Title: Chlamydomonas reinhardtii Calcium-transporting ATPase (CHLRE_09g388850v5)

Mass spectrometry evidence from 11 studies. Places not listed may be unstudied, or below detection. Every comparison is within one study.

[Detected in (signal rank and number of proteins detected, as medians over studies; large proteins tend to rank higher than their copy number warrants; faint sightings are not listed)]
* cultured cells — #1300 of 3000 (8 studies, middle half 1200 to 1400)

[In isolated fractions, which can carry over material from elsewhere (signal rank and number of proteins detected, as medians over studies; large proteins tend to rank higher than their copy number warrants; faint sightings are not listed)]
* thylakoids, BN-PAGE gel region — #49 of 820 (1 study)
* cultured cells, extracellular vesicles — #140 of 1400 (1 study)
* cultured cells, membranes — #520 of 1800 (1 study)

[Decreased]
* very low CO2 (24 h) vs high CO2, in wild type, in Chlamydomonas reinhardtii CC-4349 cells grown photoautotrophically: 1.6-fold (n=6)
* very low CO2 (24 h) vs high CO2, in CP12 deletion mutant, in Chlamydomonas reinhardtii CC-4349 cells grown photoautotrophically: 2.1-fold (n=6)